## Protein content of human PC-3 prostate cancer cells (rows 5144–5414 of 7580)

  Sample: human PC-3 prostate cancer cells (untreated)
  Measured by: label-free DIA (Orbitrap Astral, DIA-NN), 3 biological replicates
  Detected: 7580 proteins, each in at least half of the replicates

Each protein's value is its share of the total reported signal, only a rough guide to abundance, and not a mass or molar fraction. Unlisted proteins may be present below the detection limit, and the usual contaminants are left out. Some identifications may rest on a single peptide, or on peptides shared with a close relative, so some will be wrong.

5144. WIPF2 (WAS/WASL-interacting protein family member 2) — 19 ppm
5145. ZBTB11 (Zinc finger and BTB domain-containing protein 11) — 19 ppm
5146. ABHD4 ((Lyso)-N-acylphosphatidylethanolamine lipase) — 19 ppm
5147. RIOK1 (Serine/threonine-protein kinase RIO1) — 19 ppm
5148. MYC (MYC proto-oncogene, bHLH transcription factor) — 19 ppm
5149. CEP290 (Centrosomal protein of 290 kDa) — 19 ppm
5150. SLC25A44 (Solute carrier family 25 member 44) — 19 ppm
5151. WIPI2 (WD repeat domain phosphoinositide-interacting protein 2) — 19 ppm
5152. COL18A1 (Collagen alpha-1(XVIII) chain) — 19 ppm
5153. CHD3 (Chromodomain-helicase-DNA-binding protein 3) — 19 ppm
5154. PSMG4 (Proteasome assembly chaperone 4) — 19 ppm
5155. CRBN (Protein cereblon) — 19 ppm
5156. BCL2L2 (Bcl-2-like protein 2) — 19 ppm
5157. TEX2 (Testis-expressed protein 2) — 19 ppm
5158. CD99L2 (CD99 antigen-like protein 2) — 19 ppm
5159. TRMT13 (tRNA:m(4)X modification enzyme TRM13 homolog) — 19 ppm
5160. CDCA3 (Cell division cycle-associated protein 3) — 19 ppm
5161. EHHADH (Peroxisomal bifunctional enzyme) — 19 ppm
5162. RBPMS (RNA-binding protein with multiple splicing) — 19 ppm
5163. HAUS7 (HAUS augmin-like complex subunit 7) — 19 ppm
5164. TBC1D22A (TBC1 domain family member 22A) — 19 ppm
5165. STAT2 (Signal transducer and activator of transcription 2) — 19 ppm
5166. ARFRP1 (ADP-ribosylation factor-related protein 1) — 19 ppm
5167. BORCS6 (BLOC-1-related complex subunit 6) — 19 ppm
5168. CPEB4/CPEB2/CPEB3 (Cytoplasmic polyadenylation element-binding protein 4) — 19 ppm
5169. GIGYF1 (GRB10-interacting GYF protein 1) — 19 ppm
5170. SIX4 (Homeobox protein SIX4) — 19 ppm
5171. ATR (Serine/threonine-protein kinase ATR) — 19 ppm
5172. ALKBH7 (Alpha-ketoglutarate-dependent dioxygenase alkB homolog 7, mitochondrial) — 19 ppm
5173. BRPF1 (Peregrin) — 19 ppm
5174. TTC28 (Tetratricopeptide repeat protein 28) — 19 ppm
5175. LIG3 (DNA ligase 3) — 19 ppm
5176. ALS2 (Alsin) — 19 ppm
5177. KDSR (3-ketodihydrosphingosine reductase) — 19 ppm
5178. ANKZF1 (tRNA endonuclease ANKZF1) — 19 ppm
5179. DNAJC5 (DnaJ homolog subfamily C member 5) — 19 ppm
5180. SETX (Probable helicase senataxin) — 19 ppm
5181. PKP2 (Plakophilin-2) — 19 ppm
5182. ABCA10 (ATP-binding cassette sub-family A member 10) — 19 ppm, seen in 2 of 3
5183. CDKN2AIP (CDKN2A-interacting protein) — 19 ppm
5184. WASF1 (Actin-binding protein WASF1) — 19 ppm
5185. XPO4 (Exportin-4) — 19 ppm
5186. MKLN1 (Muskelin) — 19 ppm
5187. PTTG1IP (Pituitary tumor-transforming gene 1 protein-interacting protein) — 19 ppm
5188. MICALL1 (MICAL-like protein 1) — 19 ppm
5189. ZNF768 (Zinc finger protein 768) — 19 ppm
5190. SLC19A1 (Reduced folate transporter) — 19 ppm
5191. CARNMT1 (Carnosine N-methyltransferase) — 19 ppm
5192. DCAF6 (DDB1- and CUL4-associated factor 6) — 19 ppm
5193. USP24 (Ubiquitin carboxyl-terminal hydrolase 24) — 19 ppm
5194. PRKAB2 (5'-AMP-activated protein kinase subunit beta-2) — 19 ppm
5195. DCTN5 (Dynactin subunit 5) — 19 ppm
5196. AP1S2 (AP-1 complex subunit sigma-2) — 19 ppm
5197. FHL3 (Four and a half LIM domains protein 3) — 19 ppm
5198. MANEAL (Glycoprotein endo-alpha-1,2-mannosidase-like protein) — 19 ppm
5199. HMBOX1 (Homeobox-containing protein 1) — 19 ppm
5200. PPP1R13L (RelA-associated inhibitor) — 19 ppm
5201. ANO6 (Anoctamin-6) — 19 ppm
5202. FSD1 (Fibronectin type III and SPRY domain-containing protein 1) — 19 ppm
5203. MRM2 (rRNA methyltransferase 2, mitochondrial) — 19 ppm
5204. USF2 (Upstream stimulatory factor 2) — 19 ppm
5205. ACP2 (Lysosomal acid phosphatase) — 19 ppm
5206. MON2 (Protein MON2 homolog) — 19 ppm, seen in 2 of 3
5207. LRIF1 (Ligand-dependent nuclear receptor-interacting factor 1) — 19 ppm
5208. C1GALT1 (Glycoprotein-N-acetylgalactosamine 3-beta-galactosyltransferase 1) — 19 ppm
5209. STARD3NL (STARD3 N-terminal-like protein) — 19 ppm
5210. RB1CC1 (RB1-inducible coiled-coil protein 1) — 19 ppm
5211. ADCY3 (Adenylate cyclase type 3) — 19 ppm
5212. NDC80 (Kinetochore protein NDC80 homolog) — 19 ppm
5213. CAMKMT (Calmodulin-lysine N-methyltransferase) — 19 ppm
5214. SAC3D1 (SAC3 domain-containing protein 1) — 19 ppm
5215. PRKAR2B (cAMP-dependent protein kinase type II-beta regulatory subunit) — 19 ppm
5216. GOSR2 (Golgi SNAP receptor complex member 2) — 19 ppm
5217. GRK2/GRK3 (Beta-adrenergic receptor kinase 1) — 19 ppm
5218. EIF2AK4 (eIF-2-alpha kinase GCN2) — 19 ppm
5219. KNOP1 (Lysine-rich nucleolar protein 1) — 19 ppm
5220. DAXX (Death domain-associated protein 6) — 19 ppm
5221. ATG13 (Autophagy-related protein 13) — 19 ppm
5222. NFRKB (Nuclear factor related to kappa-B-binding protein) — 19 ppm
5223. MICU1 (Calcium uptake protein 1, mitochondrial) — 19 ppm
5224. KIF13B (Kinesin-like protein KIF13B) — 19 ppm
5225. DTD2 (D-aminoacyl-tRNA deacylase 2) — 19 ppm
5226. VPS13D (Intermembrane lipid transfer protein VPS13D) — 19 ppm
5227. PRKCI (Protein kinase C iota type) — 19 ppm
5228. CCDC175 (Coiled-coil domain-containing protein 175) — 19 ppm, seen in 2 of 3
5229. FAM168A (Protein FAM168A) — 19 ppm
5230. BAZ2A (Bromodomain adjacent to zinc finger domain protein 2A) — 19 ppm
5231. CETN3 (Centrin-3) — 19 ppm
5232. NUB1 (NEDD8 ultimate buster 1) — 19 ppm
5233. PLEKHA2 (Pleckstrin homology domain-containing family A member 2) — 19 ppm
5234. RYBP (RING1 and YY1-binding protein) — 19 ppm
5235. SEPSECS (O-phosphoseryl-tRNA(Sec) selenium transferase) — 19 ppm
5236. HSPBAP1 (HSPB1-associated protein 1) — 19 ppm
5237. LLGL2 (LLGL scribble cell polarity complex component 2) — 19 ppm
5238. PFKFB3 (6-phosphofructo-2-kinase/fructose-2,6-bisphosphatase 3) — 19 ppm
5239. LRCH1 (Leucine-rich repeat and calponin homology domain-containing protein 1) — 19 ppm
5240. PPP1R3F (Protein phosphatase 1 regulatory subunit 3F) — 19 ppm
5241. CPM (Carboxypeptidase M) — 19 ppm
5242. HPF1 (Histone PARylation factor 1) — 19 ppm
5243. PTAR1 (Protein prenyltransferase alpha subunit repeat-containing protein 1) — 19 ppm
5244. UBAC2 (Ubiquitin-associated domain-containing protein 2) — 19 ppm
5245. STX17 (Syntaxin-17) — 19 ppm
5246. PPOX (Protoporphyrinogen oxidase) — 18 ppm
5247. ZNHIT3 (Zinc finger HIT domain-containing protein 3) — 18 ppm
5248. LAPTM4A (Lysosomal-associated transmembrane protein 4A) — 18 ppm
5249. NIPA1 (Magnesium transporter NIPA1) — 18 ppm
5250. NUFIP1 (FMR1-interacting protein NUFIP1) — 18 ppm
5251. RUSC1 (AP-4 complex accessory subunit RUSC1) — 18 ppm
5252. SPDL1 (Protein Spindly) — 18 ppm
5253. WDR73 (Integrator complex assembly factor WDR73) — 18 ppm
5254. FILIP1 (Filamin-A-interacting protein 1) — 18 ppm
5255. ANK2 (Ankyrin-2) — 18 ppm
5256. ARHGEF12 (Rho guanine nucleotide exchange factor 12) — 18 ppm
5257. AURKAIP1 (Small ribosomal subunit protein mS38) — 18 ppm
5258. LIAS (Lipoyl synthase, mitochondrial) — 18 ppm
5259. UTRN (Utrophin) — 18 ppm
5260. AKTIP (AKT-interacting protein) — 18 ppm, seen in 2 of 3
5261. NEDD1 (Protein NEDD1) — 18 ppm
5262. IFI30 (Gamma-interferon-inducible lysosomal thiol reductase) — 18 ppm
5263. EHMT2 (Histone-lysine N-methyltransferase EHMT2) — 18 ppm
5264. ATG12 (Ubiquitin-like protein ATG12) — 18 ppm
5265. MAN1A2 (Mannosyl-oligosaccharide 1,2-alpha-mannosidase IB) — 18 ppm
5266. RIPOR2 (Rho family-interacting cell polarization regulator 2) — 18 ppm, seen in 2 of 3
5267. TANK (TRAF family member-associated NF-kappa-B activator) — 18 ppm
5268. DICER1 (Endoribonuclease Dicer) — 18 ppm
5269. BUB1 (Mitotic checkpoint serine/threonine-protein kinase BUB1) — 18 ppm
5270. METTL8 (tRNA N(3)-cytidine methyltransferase METTL8, mitochondrial) — 18 ppm
5271. FAM133A/FAM133B (Protein FAM133A) — 18 ppm
5272. BRD2 (Bromodomain-containing protein 2) — 18 ppm
5273. PRKCZ (Protein kinase C zeta type) — 18 ppm
5274. TMEM59 (Transmembrane protein 59) — 18 ppm
5275. AP1S3 (AP-1 complex subunit sigma-3) — 18 ppm
5276. SP1 (Transcription factor Sp1) — 18 ppm
5277. ESRRA (Steroid hormone receptor ERR1) — 18 ppm
5278. ARID4A (AT-rich interactive domain-containing protein 4A) — 18 ppm
5279. CNOT4 (CCR4-NOT transcription complex subunit 4) — 18 ppm
5280. D2HGDH (D-2-hydroxyglutarate dehydrogenase, mitochondrial) — 18 ppm
5281. CD81 (CD81 antigen) — 18 ppm
5282. GTF2H1 (General transcription factor IIH subunit 1) — 18 ppm
5283. VKORC1 (Vitamin K epoxide reductase complex subunit 1) — 18 ppm
5284. NUF2 (Kinetochore protein Nuf2) — 18 ppm
5285. NCAPH2 (Condensin-2 complex subunit H2) — 18 ppm
5286. CCNB1 (G2/mitotic-specific cyclin-B1) — 18 ppm
5287. RNF214 (RING finger protein 214) — 18 ppm
5288. BCL9 (B-cell CLL/lymphoma 9 protein) — 18 ppm
5289. PARP14 (Protein mono-ADP-ribosyltransferase PARP14) — 18 ppm
5290. P4HTM (Transmembrane prolyl 4-hydroxylase) — 18 ppm
5291. IP6K1 (Inositol hexakisphosphate kinase 1) — 18 ppm
5292. MAU2 (MAU2 chromatid cohesion factor homolog) — 18 ppm
5293. TMEM50A (Transmembrane protein 50A) — 18 ppm
5294. UBE2F (NEDD8-conjugating enzyme UBE2F) — 18 ppm
5295. WDR6 (tRNA (34-2'-O)-methyltransferase regulator WDR6) — 18 ppm
5296. NECTIN1 (Nectin-1) — 18 ppm
5297. NOM1 (Nucleolar MIF4G domain-containing protein 1) — 18 ppm
5298. ZMIZ1 (Zinc finger MIZ domain-containing protein 1) — 18 ppm
5299. VGLL4 (Vestigial-like 4) — 18 ppm
5300. DDX31 (ATP-dependent DNA helicase DDX31) — 18 ppm
5301. PATZ1 (POZ-, AT hook-, and zinc finger-containing protein 1) — 18 ppm
5302. CCDC150 (Coiled-coil domain-containing protein 150) — 18 ppm
5303. MIS18A (Protein Mis18-alpha) — 18 ppm
5304. OASL (2'-5'-oligoadenylate synthase-like protein) — 18 ppm
5305. PRMT6 (Protein arginine N-methyltransferase 6) — 18 ppm
5306. POU2F1/POU2F3 (POU domain, class 2, transcription factor 1) — 18 ppm
5307. FRMD8/FRMD8P1 (FERM domain-containing protein 8) — 18 ppm
5308. STK4 (Serine/threonine-protein kinase 4) — 18 ppm
5309. TCAF1 (TRPM8 channel-associated factor 1) — 18 ppm
5310. EYA3 (Protein phosphatase EYA3) — 18 ppm
5311. NME6 (Nucleoside diphosphate kinase 6) — 18 ppm
5312. GFPT2 (Glutamine--fructose-6-phosphate aminotransferase [isomerizing] 2) — 18 ppm
5313. PIKFYVE (1-phosphatidylinositol 3-phosphate 5-kinase) — 18 ppm
5314. SMG6 (Telomerase-binding protein EST1A) — 18 ppm
5315. AFTPH (Aftiphilin) — 18 ppm
5316. RAD54L2 (Helicase ARIP4) — 18 ppm
5317. TAF6 (Transcription initiation factor TFIID subunit 6) — 18 ppm
5318. IFI35 (Interferon-induced 35 kDa protein) — 18 ppm
5319. ZUP1 (Zinc finger-containing ubiquitin peptidase 1) — 18 ppm
5320. ENOSF1 (Mitochondrial enolase superfamily member 1) — 18 ppm
5321. SC5D (Lathosterol oxidase) — 18 ppm
5322. PPP1R11 (E3 ubiquitin-protein ligase PPP1R11) — 18 ppm
5323. KIF15 (Kinesin-like protein KIF15) — 18 ppm
5324. DENND1A (DENN domain-containing protein 1A) — 18 ppm
5325. TRIM7 (E3 ubiquitin-protein ligase TRIM7) — 18 ppm
5326. TNKS (Poly [ADP-ribose] polymerase tankyrase-1) — 18 ppm
5327. PLA2G15 (Lysosomal phospholipase A and acyltransferase) — 18 ppm
5328. GDA (Guanine deaminase) — 18 ppm
5329. NUSAP1 (Nucleolar and spindle-associated protein 1) — 18 ppm
5330. CDK13 (Cyclin-dependent kinase 13) — 18 ppm
5331. NEPRO (Nucleolus and neural progenitor protein) — 18 ppm
5332. EXOC7 (Exocyst complex component 7) — 18 ppm
5333. B7Z5V6 (Lysosomal alpha-glucosidase) — 18 ppm
5334. GINS1 (DNA replication complex GINS protein PSF1) — 18 ppm
5335. UGT8 (2-hydroxyacylsphingosine 1-beta-galactosyltransferase) — 18 ppm
5336. FBXO45 (F-box/SPRY domain-containing protein 1) — 18 ppm
5337. TNFRSF10A (Tumor necrosis factor receptor superfamily member 10A) — 18 ppm
5338. OVGP1 (Oviduct-specific glycoprotein) — 18 ppm, seen in 2 of 3
5339. RAPGEF6 (Rap guanine nucleotide exchange factor 6) — 18 ppm
5340. ZFYVE19 (Abscission/NoCut checkpoint regulator) — 18 ppm
5341. ITPRIP (Inositol 1,4,5-trisphosphate receptor-interacting protein) — 18 ppm
5342. RMND5A (E3 ubiquitin-protein transferase RMND5A) — 18 ppm
5343. FBRSL1 (Fibrosin like 1) — 18 ppm
5344. FBXO30 (F-box only protein 30) — 18 ppm
5345. BOD1 (Biorientation of chromosomes in cell division protein 1) — 18 ppm
5346. BECN1 (Beclin-1) — 18 ppm
5347. CENPU (Centromere protein U) — 18 ppm
5348. MYADM (Myeloid-associated differentiation marker) — 18 ppm
5349. CAMSAP3 (Calmodulin-regulated spectrin-associated protein 3) — 18 ppm
5350. ASMTL (Probable bifunctional dTTP/UTP pyrophosphatase/methyltransferase protein) — 18 ppm
5351. REPIN1 (DNA-binding protein REPIN1) — 18 ppm
5352. MFN1 (Mitofusin-1) — 18 ppm
5353. ALG3 (Dol-P-Man:Man(5)GlcNAc(2)-PP-Dol alpha-1,3-mannosyltransferase) — 18 ppm
5354. PLD1 (Phospholipase D1) — 18 ppm
5355. ANXA10 (Annexin A10) — 18 ppm
5356. FBXO7 (F-box only protein 7) — 18 ppm
5357. ZC3H7B (Zinc finger CCCH domain-containing protein 7B) — 18 ppm
5358. HAS3 (Hyaluronan synthase 3) — 18 ppm
5359. SMG7 (Nonsense-mediated mRNA decay factor SMG7) — 18 ppm
5360. BLTP3B (Bridge-like lipid transfer protein family member 3B) — 17 ppm
5361. MTERF4 (Transcription termination factor 4, mitochondrial) — 17 ppm
5362. MYO5A (Unconventional myosin-Va) — 17 ppm
5363. HAPLN1 (Hyaluronan and proteoglycan link protein 1) — 17 ppm
5364. CEP43 (Centrosomal protein 43) — 17 ppm
5365. TTC17 (Tetratricopeptide repeat protein 17) — 17 ppm
5366. PTP4A2 (Protein tyrosine phosphatase type IVA 2) — 17 ppm, seen in 2 of 3
5367. MARF1 (Meiosis regulator and mRNA stability factor 1) — 17 ppm
5368. TUBGCP3 (Gamma-tubulin complex component 3) — 17 ppm
5369. WDR59 (GATOR2 complex protein WDR59) — 17 ppm
5370. SLC25A14 (Brain mitochondrial carrier protein 1) — 17 ppm
5371. FPGT (Fucose-1-phosphate guanylyltransferase) — 17 ppm
5372. PRR15 (Proline-rich protein 15) — 17 ppm
5373. PARS2 (Probable proline--tRNA ligase, mitochondrial) — 17 ppm
5374. BRD8 (Bromodomain-containing protein 8) — 17 ppm
5375. ZNF708 (Zinc finger protein 708) — 17 ppm
5376. LIAT1 (Protein LIAT1) — 17 ppm
5377. CRYZL1 (Quinone oxidoreductase-like protein 1) — 17 ppm
5378. AKAP11 (A-kinase anchor protein 11) — 17 ppm
5379. ZCCHC4 (rRNA N(6)-adenosine-methyltransferase ZCCHC4) — 17 ppm
5380. CPSF4 (Cleavage and polyadenylation specificity factor subunit 4) — 17 ppm
5381. CDC26 (Anaphase-promoting complex subunit CDC26) — 17 ppm
5382. PHACTR2 (Phosphatase and actin regulator 2) — 17 ppm
5383. MEA1 (Male-enhanced antigen 1) — 17 ppm
5384. ATG101 (Autophagy-related protein 101) — 17 ppm
5385. USP32 (Ubiquitin carboxyl-terminal hydrolase 32) — 17 ppm
5386. IFIT1 (Antiviral innate immune response effector IFIT1) — 17 ppm
5387. IQSEC1 (IQ motif and SEC7 domain-containing protein 1) — 17 ppm
5388. SYNE3 (Nesprin-3) — 17 ppm
5389. CRTC2 (CREB-regulated transcription coactivator 2) — 17 ppm
5390. AKT1 (RAC-alpha serine/threonine-protein kinase) — 17 ppm
5391. MACF1 (Microtubule actin crosslinking factor 1) — 17 ppm
5392. DFFB (DNA fragmentation factor subunit beta) — 17 ppm
5393. RNF187 (E3 ubiquitin-protein ligase RNF187) — 17 ppm
5394. IPO13 (Importin-13) — 17 ppm
5395. CLN3 (Battenin) — 17 ppm
5396. KIF4B (Chromosome-associated kinesin KIF4B) — 17 ppm
5397. CERS5 (Ceramide synthase 5) — 17 ppm
5398. R3HDM1 (R3H domain-containing protein 1) — 17 ppm
5399. TCP11L2 (T-complex protein 11-like protein 2) — 17 ppm
5400. CDKN2C (Cyclin-dependent kinase 4 inhibitor C) — 17 ppm
5401. MRPL52 (Large ribosomal subunit protein mL52) — 17 ppm
5402. RPS6KB2 (Ribosomal protein S6 kinase beta-2) — 17 ppm
5403. CASP4 (Caspase-4) — 17 ppm
5404. FARP1 (FERM, ARHGEF and pleckstrin domain-containing protein 1) — 17 ppm
5405. FKBP7 (Peptidyl-prolyl cis-trans isomerase FKBP7) — 17 ppm
5406. TMEM164 (Transmembrane protein 164) — 17 ppm
5407. RNF123 (E3 ubiquitin-protein ligase RNF123) — 17 ppm
5408. MED16 (Mediator of RNA polymerase II transcription subunit 16) — 17 ppm
5409. FADS3 (Fatty acid desaturase 3) — 17 ppm
5410. SENP1 (Sentrin-specific protease 1) — 17 ppm
5411. POLR3D (DNA-directed RNA polymerase III subunit RPC4) — 17 ppm
5412. VCPKMT (Protein N-lysine methyltransferase METTL21D) — 17 ppm
5413. B4GALT1 (Beta-1,4-galactosyltransferase 1) — 17 ppm
5414. RMC1 (Regulator of MON1-CCZ1 complex) — 17 ppm